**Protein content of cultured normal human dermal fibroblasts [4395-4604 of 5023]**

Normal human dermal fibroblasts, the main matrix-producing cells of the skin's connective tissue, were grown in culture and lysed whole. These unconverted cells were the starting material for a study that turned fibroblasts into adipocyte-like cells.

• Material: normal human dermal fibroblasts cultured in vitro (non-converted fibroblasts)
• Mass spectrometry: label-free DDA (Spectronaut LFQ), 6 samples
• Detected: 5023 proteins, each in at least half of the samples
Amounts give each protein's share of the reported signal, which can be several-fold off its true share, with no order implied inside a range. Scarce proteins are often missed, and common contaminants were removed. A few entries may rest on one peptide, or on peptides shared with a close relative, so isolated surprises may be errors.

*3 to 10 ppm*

| symbol | name |
| --- | --- |
| ABCA6 | ATP-binding cassette sub-family A member 6 |
| ACBD6 | Acyl-CoA-binding domain-containing protein 6 |
| ACOX2 | Peroxisomal acyl-coenzyme A oxidase 2 |
| ACVR1 | Activin receptor type-1 |
| AGO1 | Protein argonaute-1 |
| AKAP8L | A-kinase anchor protein 8-like |
| ALKBH4 | Alpha-ketoglutarate-dependent dioxygenase alkB homolog 4 |
| ANAPC1 | Anaphase-promoting complex subunit 1 |
| ARL15 | ADP-ribosylation factor-like protein 15 |
| ATF6B | Cyclic AMP-dependent transcription factor ATF-6 beta |
| AVEN | Cell death regulator Aven |
| BBS2 | BBSome complex member BBS2 |
| BRD3 | Bromodomain-containing protein 3 |
| C1orf50 | Uncharacterized protein C1orf50 |
| C1QTNF5 | Complement C1q tumor necrosis factor-related protein 5 |
| C1R | Complement C1r subcomponent |
| CASP6 | Caspase-6 |
| CCDC92 | Coiled-coil domain-containing protein 92 |
| CCNDBP1 | Cyclin-D1-binding protein 1 |
| CD58 | Lymphocyte function-associated antigen 3 |
| CD74 | HLA class II histocompatibility antigen gamma chain |
| CEBPZ | CCAAT/enhancer-binding protein zeta |
| CERS5 | Ceramide synthase 5 |
| CLDND1 | Claudin domain containing 1 |
| CLIC2 | Chloride intracellular channel protein 2 |
| CLN5 | Bis(monoacylglycero)phosphate synthase CLN5 |
| CNOT11 | CCR4-NOT transcription complex subunit 11 |
| CNOT4 | CCR4-NOT transcription complex subunit 4 |
| CNOT7 | CCR4-NOT transcription complex subunit 7 |
| COQ5 | 2-methoxy-6-polyprenyl-1,4-benzoquinol methylase, mitochondrial |
| CPXM2 | Inactive carboxypeptidase-like protein X2 |
| CRTC2 | CREB-regulated transcription coactivator 2 |
| CTSC | Dipeptidyl peptidase 1 |
| CYP27A1 | Sterol 26-hydroxylase, mitochondrial |
| CYSTM1 | Cysteine-rich and transmembrane domain-containing protein 1 |
| DCAF13 | DDB1- and CUL4-associated factor 13 |
| DCXR | L-xylulose reductase |
| DDX20 | Probable ATP-dependent RNA helicase DDX20 |
| DENND4C | DENN domain-containing protein 4C |
| DHRS3 | Short-chain dehydrogenase/reductase 3 |
| DLG5 | Disks large homolog 5 |
| DNAJB14 | DnaJ homolog subfamily B member 14 |
| DNAJC16 | DnaJ homolog subfamily C member 16 |
| DNAJC25 | DnaJ homolog subfamily C member 25 |
| DNMT1 | DNA (cytosine-5)-methyltransferase 1 |
| DYRK1A | Dual specificity tyrosine-phosphorylation-regulated kinase 1A |
| EEFSEC | Selenocysteine-specific elongation factor |
| EPHB2 | Ephrin type-B receptor 2 |
| ERCC4 | DNA repair endonuclease XPF |
| F8A1 | 40-kDa huntingtin-associated protein |
| FLYWCH2 | FLYWCH family member 2 |
| FYTTD1 | UAP56-interacting factor |
| GABPA | GA-binding protein alpha chain |
| GALC | Galactocerebrosidase |
| GATAD2B | Transcriptional repressor p66-beta |
| GATC | Glutamyl-tRNA(Gln) amidotransferase subunit C, mitochondrial |
| GDAP2 | Ganglioside-induced differentiation-associated protein 2 |
| GET4 | Golgi to ER traffic protein 4 homolog |
| GNPTAB | N-acetylglucosamine-1-phosphotransferase subunits alpha/beta |
| GPC4 | Glypican-4 |
| GPR108 | Protein GPR108 |
| GTF3C5 | General transcription factor 3C polypeptide 5 |
| GXYLT1 | Glucoside xylosyltransferase 1 |
| HIP1R | Huntingtin-interacting protein 1-related protein |
| HMGCR | 3-hydroxy-3-methylglutaryl-coenzyme A reductase |
| HSD17B7 | 3-keto-steroid reductase/17-beta-hydroxysteroid dehydrogenase 7 |
| HYI | Putative hydroxypyruvate isomerase |
| ICAM1 | Intercellular adhesion molecule 1 |
| IL13RA1 | Interleukin-13 receptor subunit alpha-1 |
| ILRUN | Protein ILRUN |
| IQGAP3 | Ras GTPase-activating-like protein IQGAP3 |
| IRAK1 | Interleukin-1 receptor-associated kinase 1 |
| IRF2BPL | Probable E3 ubiquitin-protein ligase IRF2BPL |
| ITPR1 | Inositol 1,4,5-trisphosphate-gated calcium channel ITPR1 |
| ITPRIP | Inositol 1,4,5-trisphosphate receptor-interacting protein |
| KIF7 | Kinesin-like protein KIF7 |
| L3HYPDH | Trans-3-hydroxy-L-proline dehydratase |
| LAYN | Layilin |
| LEO1 | RNA polymerase-associated protein LEO1 |
| LOXHD1 | Lipoxygenase homology domain-containing protein 1 |
| LRCH4 | Leucine-rich repeat and calponin homology domain-containing protein 4 |
| LSM14B | Protein LSM14 homolog B |
| MAD2L1 | Mitotic spindle assembly checkpoint protein MAD2A |
| MAP2 | Microtubule-associated protein 2 |
| MAP3K4 | Mitogen-activated protein kinase kinase kinase 4 |
| MAPT | Microtubule-associated protein |
| MBOAT2 | Membrane-bound glycerophospholipid O-acyltransferase 2 |
| MCCC1 | Methylcrotonoyl-CoA carboxylase subunit alpha, mitochondrial |
| MCOLN1 | Mucolipin-1 |
| MCUR1 | Mitochondrial calcium uniporter regulator 1 |
| MED18 | Mediator of RNA polymerase II transcription subunit 18 |
| METTL1 | tRNA (guanine-N(7)-)-methyltransferase |
| MGRN1 | E3 ubiquitin-protein ligase MGRN1 |
| MLLT1 | Protein ENL |
| MMP24OS | Protein MMP24OS |
| MORF4L1 | Mortality factor 4-like protein 1 |
| MOV10 | Helicase MOV-10 |
| MRPL47 | Large ribosomal subunit protein uL29m |
| MRPS10 | Small ribosomal subunit protein uS10m |
| MRPS18B | Small ribosomal subunit protein mS40 |
| MTX3 | Metaxin-3 |
| MVB12A | Multivesicular body subunit 12A |
| NAA30 | N-alpha-acetyltransferase 30 |
| NAALADL2 | Inactive N-acetylated-alpha-linked acidic dipeptidase-like protein 2 |
| NAPRT | Nicotinate phosphoribosyltransferase |
| NCAM1 | Neural cell adhesion molecule 1 |
| NCAPH | Condensin complex subunit 2 |
| NDEL1 | Nuclear distribution protein nudE-like 1 |
| NELFCD | Negative elongation factor C/D |
| NKRF | NF-kappa-B-repressing factor |
| NOC3L | Nucleolar complex protein 3 homolog |
| NOP10 | H/ACA ribonucleoprotein complex subunit 3 |
| NRBF2 | Nuclear receptor-binding factor 2 |
| NSA2 | Ribosome biogenesis protein NSA2 homolog |
| NUBPL | Iron-sulfur cluster transfer protein NUBPL |
| OSBPL11 | Oxysterol-binding protein-related protein 11 |
| PARD3 | Partitioning defective 3 homolog |
| PATL1 | Protein PAT1 homolog 1 |
| PCMTD1 | Protein-L-isoaspartate O-methyltransferase domain-containing protein 1 |
| PGAP6 | Post-GPI attachment to proteins factor 6 |
| PHKG2 | Phosphorylase b kinase gamma catalytic chain, liver/testis isoform |
| PID1 | PTB-containing, cubilin and LRP1-interacting protein |
| PIK3R4 | Phosphoinositide 3-kinase regulatory subunit 4 |
| PIR | Pirin |
| PITPNC1 | Cytoplasmic phosphatidylinositol transfer protein 1 |
| PKIG | cAMP-dependent protein kinase inhibitor gamma |
| PLAC9 | Placenta-specific protein 9 |
| POLDIP3 | Polymerase delta-interacting protein 3 |
| POLR2G | DNA-directed RNA polymerase II subunit RPB7 |
| PPP1R8 | Nuclear inhibitor of protein phosphatase 1 |
| PPP2R5C | Serine/threonine-protein phosphatase 2A 56 kDa regulatory subunit gamma isoform |
| PPP4R2 | Serine/threonine-protein phosphatase 4 regulatory subunit 2 |
| PRPF38A | Pre-mRNA-splicing factor 38A |
| PTAR1 | Protein prenyltransferase alpha subunit repeat-containing protein 1 |
| PTGDS | Prostaglandin-H2 D-isomerase |
| PTX3 | Pentraxin-related protein PTX3 |
| PWP2 | Periodic tryptophan protein 2 homolog |
| QSOX2 | Sulfhydryl oxidase 2 |
| RAB27B | Ras-related protein Rab-27B |
| RAB3D | Ras-related protein Rab-3D |
| RALGPS2 | Ras-specific guanine nucleotide-releasing factor RalGPS2 |
| RAMAC | RNA guanine-N7 methyltransferase activating subunit |
| RAP2A | Ras-related protein Rap-2a |
| RBBP5 | Retinoblastoma-binding protein 5 |
| RBM15 | RNA-binding protein 15 |
| RBSN | Rabenosyn-5 |
| RCOR3 | REST corepressor 3 |
| RFC4 | Replication factor C subunit 4 |
| RHOB | Rho-related GTP-binding protein RhoB |
| RIOK3 | Serine/threonine-protein kinase RIO3 |
| RMND1 | Required for meiotic nuclear division protein 1 homolog |
| RNF146 | E3 ubiquitin-protein ligase RNF146 |
| RTF2 | Replication termination factor 2 |
| SAP30BP | SAP30-binding protein |
| SCAF11 | Protein SCAF11 |
| SDAD1 | Protein SDA1 homolog |
| SDSL | Serine dehydratase-like |
| SELENOO | Protein adenylyltransferase SelO, mitochondrial |
| SELENOT | Thioredoxin reductase-like selenoprotein T |
| SEMA3C | Semaphorin-3C |
| SEPTIN10 | Septin-10 |
| SH3BP5L | SH3 domain-binding protein 5-like |
| SLC12A9 | Solute carrier family 12 member 9 |
| SLC20A2 | Sodium-dependent phosphate transporter 2 |
| SLC26A11 | Sodium-independent sulfate anion transporter |
| SLC2A1 | Solute carrier family 2, facilitated glucose transporter member 1 |
| SLC30A5 | Proton-coupled zinc antiporter SLC30A5 |
| SLC38A1 | Sodium-coupled neutral amino acid symporter 1 |
| SLC38A5 | Sodium-coupled neutral amino acid transporter 5 |
| SLC39A6 | Zinc transporter ZIP6 |
| SLC67A1 | Solute carrier family 67 member A1 |
| SLC9A6 | Sodium/hydrogen exchanger 6 |
| SMAP2 | Stromal membrane-associated protein 2 |
| SMYD5 | Protein-lysine N-trimethyltransferase SMYD5 |
| SNX16 | Sorting nexin-16 |
| SSH1 | Protein phosphatase Slingshot homolog 1 |
| STARD7 | StAR-related lipid transfer protein 7, mitochondrial |
| SURF1 | Surfeit locus protein 1 |
| SYVN1 | E3 ubiquitin-protein ligase synoviolin |
| TAB1 | TGF-beta-activated kinase 1 and MAP3K7-binding protein 1 |
| TBC1D10A | TBC1 domain family member 10A |
| TBC1D8B | TBC1 domain family member 8B |
| TENM3 | Teneurin-3 |
| TGFBR1 | TGF-beta receptor type-1 |
| THOC7 | THO complex subunit 7 |
| TIMMDC1 | Complex I assembly factor TIMMDC1, mitochondrial |
| TM7SF3 | Transmembrane 7 superfamily member 3 |
| TMCO3 | Transmembrane and coiled-coil domain-containing protein 3 |
| TMEM104 | Transmembrane protein 104 |
| TMEM65 | Transmembrane protein 65 |
| TNFRSF11B | Tumor necrosis factor receptor superfamily member 11B |
| TNRC6B | Trinucleotide repeat-containing gene 6B protein |
| TRAPPC10 | Trafficking protein particle complex subunit 10 |
| UBAP1 | Ubiquitin-associated protein 1 |
| UCKL1 | Uridine-cytidine kinase-like 1 |
| UHRF1 | E3 ubiquitin-protein ligase UHRF1 |
| UQCRH | Cytochrome b-c1 complex subunit 6, mitochondrial |
| VPS37B | Vacuolar protein sorting-associated protein 37B |
| VRK1 | VRK serine/threonine kinase 1 |
| WARS2 | Tryptophan--tRNA ligase, mitochondrial |
| WASHC2C | WASH complex subunit 2C |
| WDR36 | WD repeat-containing protein 36 |
| WIZ | Protein Wiz |
| XXYLT1 | Xyloside xylosyltransferase 1 |
| ZDHHC17 | Palmitoyltransferase ZDHHC17 |
| ZFYVE19 | Abscission/NoCut checkpoint regulator |
| ZFYVE21 | Zinc finger FYVE domain-containing protein 21 |
| ZMAT2 | Zinc finger matrin-type protein 2 |
| ZNF185 | Zinc finger protein 185 |
| ZNF330 | Zinc finger protein 330 |